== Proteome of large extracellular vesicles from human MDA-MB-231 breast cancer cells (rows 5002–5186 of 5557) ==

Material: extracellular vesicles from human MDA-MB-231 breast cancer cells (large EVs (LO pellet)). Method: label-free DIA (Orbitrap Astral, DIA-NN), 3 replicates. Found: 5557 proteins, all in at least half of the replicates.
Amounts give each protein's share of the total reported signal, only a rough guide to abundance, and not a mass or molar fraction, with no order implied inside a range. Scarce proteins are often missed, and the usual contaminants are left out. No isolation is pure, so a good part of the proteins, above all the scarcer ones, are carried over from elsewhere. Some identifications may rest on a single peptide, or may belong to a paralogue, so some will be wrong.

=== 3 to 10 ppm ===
* AAMDC  usual location: cytoplasm
* ABI3BP  usual location: secreted
* ANK1  usual location: cytoplasm and cytoskeleton
* ANKRD33B
* AP5S1  usual location: cytoplasm and cytosol
* AP5Z1  usual location: cytoplasm and nucleus
* ARFRP1  usual location: Golgi
* ARHGEF11  usual location: cytoplasm and membrane
* ARL2BP  usual location: cytoplasm and mitochondrion
* ARMCX3  usual location: mitochondrion and cytoplasm
* ASCC3  usual location: nucleus and cytoplasm
* AURKA  usual location: cytoplasm and cytoskeleton
* B4GALT6  usual location: Golgi
* CA3  usual location: cytoplasm
* CCDC167  usual location: membrane
* CFDP1  usual location: chromosome and centromere
* CKS1B
* CLCN5  usual location: Golgi and endosome membrane
* CLDN7  usual location: cell membrane and basolateral cell membrane
* CLEC11A  usual location: cytoplasm and secreted
* CNTN1  usual location: cell membrane
* COLEC10  usual location: secreted and Golgi
* CPPED1  usual location: cytoplasm
* CRISPLD2  usual location: secreted
* CUX1  usual location: Golgi
* CXorf38
* DCAKD
* DDB2  usual location: nucleus and chromosome
* DDI2  usual location: cytoplasm and cytosol
* DDX20  usual location: cytoplasm and nucleus
* DEF6  usual location: cytoplasm and cell membrane
* DENND1A  usual location: cytoplasmic vesicle and clathrin-coated vesicle membrane
* DENND4C  usual location: cytoplasmic vesicle membrane and cell membrane
* DHDDS  usual location: endoplasmic reticulum
* DHX8  usual location: nucleus
* DNAJB2  usual location: cytoplasm and nucleus
* DNAJC15  usual location: mitochondrion
* DNAJC25  usual location: membrane
* DPF2  usual location: nucleus and cytoplasm
* DPYD  usual location: cytoplasm
* EGLN1  usual location: cytoplasm and nucleus
* ENTPD6  usual location: Golgi and secreted
* EPB41L5  usual location: cytoplasm and cell junction
* FAM185A
* FDX2  usual location: mitochondrion
* FTSJ1  usual location: cytoplasm and nucleus
* FURIN  usual location: Golgi and cell membrane
* GALNS  usual location: lysosome
* GINS3  usual location: nucleus and chromosome
* GJB2  usual location: cell membrane and cell junction
* GMPR
* GNPDA2  usual location: cytoplasm
* GSK3B  usual location: cytoplasm and nucleus
* GSKIP  usual location: cytoplasm and nucleus
* GTPBP3  usual location: mitochondrion and cytoplasm
* H1-10  usual location: nucleus and chromosome
* H2BC12  usual location: nucleus and chromosome
* HACL1  usual location: peroxisome
* HAUS4  usual location: cytoplasm and cytoskeleton
* HEATR5A
* HLA-DPA1  usual location: cell membrane and endoplasmic reticulum
* HLA-F  usual location: cell membrane and early endosome membrane
* HMBS  usual location: cytoplasm and cytosol
* HTRA3  usual location: secreted
* HYAL2  usual location: cell membrane
* IFI27L2  usual location: mitochondrion
* INPP1
* INTS7  usual location: nucleus and chromosome
* INTS9  usual location: nucleus and cytoplasm
* KCNQ5  usual location: cell membrane
* KHNYN
* KNSTRN  usual location: nucleus and chromosome
* KPNA1  usual location: cytoplasm and nucleus
* LGR4  usual location: cell membrane
* LHPP  usual location: cytoplasm and nucleus
* LIG3  usual location: mitochondrion and nucleus
* LONP2  usual location: peroxisome
* LXN  usual location: cytoplasm
* MAP3K2  usual location: cytoplasm and nucleus
* MED14  usual location: nucleus
* MED16  usual location: nucleus
* MED23  usual location: nucleus
* MEN1  usual location: nucleus
* MSRB2  usual location: mitochondrion
* MSTO1  usual location: mitochondrion and cytoplasm
* MUC1  usual location: apical cell membrane and secreted
* NAA20  usual location: cytoplasm and nucleus
* NCOA5  usual location: nucleus
* NDE1  usual location: cytoplasm and cytoskeleton
* NDUFAF7  usual location: mitochondrion
* NELFE  usual location: nucleus and chromosome
* NEMF  usual location: cytoplasm and cytosol
* NEU2  usual location: cytoplasm and cytosol
* NGLY1  usual location: cytoplasm
* NOC2L  usual location: nucleus and nucleoplasm
* NOL6  usual location: nucleus and nucleolus
* NOM1  usual location: nucleus and nucleolus
* NUB1  usual location: nucleus
* NUDT2
* NUDT4  usual location: cytoplasm
* OAS3  usual location: cytoplasm and nucleus
* OMA1  usual location: mitochondrion
* ORAI3  usual location: cell membrane
* OSBPL10  usual location: cytoplasm and cytoskeleton
* OTUD7B  usual location: cytoplasm and nucleus
* OXR1  usual location: mitochondrion
* PCOLCE  usual location: secreted
* PDCD2L
* PERP  usual location: cell junction and desmosome
* PFKFB2
* PHACTR4  usual location: cytoplasm and cell projection
* PHTF2  usual location: membrane
* PIGH  usual location: cytoplasm
* PMVK  usual location: cytoplasm and cytosol
* PNN  usual location: nucleus and cell junction
* POLD2  usual location: nucleus
* POP1  usual location: nucleus and nucleolus
* PPIL4  usual location: nucleus
* PPP2R5B  usual location: cytoplasm
* PRELID1  usual location: mitochondrion
* PRP4K  usual location: nucleus and chromosome
* PSME3IP1  usual location: nucleus
* PUDP
* PUSL1
* PXMP4  usual location: peroxisome
* RGL2
* RMC1  usual location: lysosome and late endosome membrane
* RNF31  usual location: cytoplasm
* RPA2  usual location: nucleus and pml body
* RPL7L1
* RTL8C
* SBF2  usual location: cytoplasm and perinuclear region
* SDR39U1
* SHB  usual location: cytoplasm and cell membrane
* SLC26A11  usual location: cell membrane and lysosome
* SLC35E1  usual location: membrane
* SLC35E4  usual location: membrane
* SLC38A9  usual location: lysosome and late endosome membrane
* SLC47A1  usual location: cell membrane and apical cell membrane
* SLCO3A1  usual location: basolateral cell membrane and apical cell membrane
* SMARCC2  usual location: nucleus
* SMARCD2  usual location: nucleus
* SMIM12  usual location: membrane
* SMPD4  usual location: endoplasmic reticulum and Golgi
* SMURF1  usual location: cytoplasm and cell membrane
* SORBS3  usual location: cell junction and cytoplasm
* SPATA20  usual location: secreted
* SPC24  usual location: nucleus and chromosome
* SRBD1
* STAG2  usual location: nucleus and chromosome
* STIM2  usual location: endoplasmic reticulum
* STK11IP  usual location: cytoplasm
* SYMPK  usual location: cytoplasm and cytoskeleton
* TBC1D10A  usual location: cell projection and microvillus
* TBC1D25  usual location: cytoplasm and cytoplasmic vesicle
* TBXAS1  usual location: endoplasmic reticulum
* TDP1  usual location: nucleus and cytoplasm
* TDRKH  usual location: cytoplasm and mitochondrion
* TEX30
* TFIP11  usual location: cytoplasm and nucleus
* THRAP3  usual location: nucleus and nucleoplasm
* TIMELESS  usual location: nucleus and chromosome
* TNFAIP1  usual location: cytoplasm and nucleus
* TRIM38  usual location: cytoplasm
* TRMT2B  usual location: mitochondrion
* TRPC5  usual location: cell membrane
* TSPAN5  usual location: cell membrane
* TSPO  usual location: mitochondrion
* TTI1  usual location: cytoplasm
* UBA5  usual location: cytoplasm and nucleus
* UBA7  usual location: cytoplasm and nucleus
* UBFD1
* UTP18  usual location: nucleus and nucleolus
* UTP20  usual location: nucleus and nucleolus
* UTP4  usual location: nucleus and nucleolus
* VPS11  usual location: endosome and late endosome membrane
* WDR3  usual location: nucleus and nucleolus
* WDR45B  usual location: preautophagosomal structure and lysosome
* WDR75  usual location: nucleus and nucleolus
* XRN1  usual location: cytoplasm
* ZDHHC12  usual location: Golgi and endoplasmic reticulum
* ZDHHC3  usual location: Golgi
* ZEB1  usual location: nucleus
* ZFTRAF1  usual location: cytoplasm and perinuclear region
* ZNF598  usual location: cytoplasm and cytosol